Title: PYM1, PYM homolog 1, exon junction complex associated factor in Chlorocebus sabaeus

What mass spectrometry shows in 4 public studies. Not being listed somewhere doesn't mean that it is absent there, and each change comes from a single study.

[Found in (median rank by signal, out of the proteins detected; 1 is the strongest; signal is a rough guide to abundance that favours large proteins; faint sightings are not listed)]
COS-7 cells: rank 2300 of 7900 (1 study)
Vero E6 cells: rank 2600 of 6100 (1 study)
Vero E6 cells (Chlorocebus sabaeus with Severe acute respiratory syndrome coronavirus 2): rank 2400 of 4400 (3 studies, 1400 to 3000)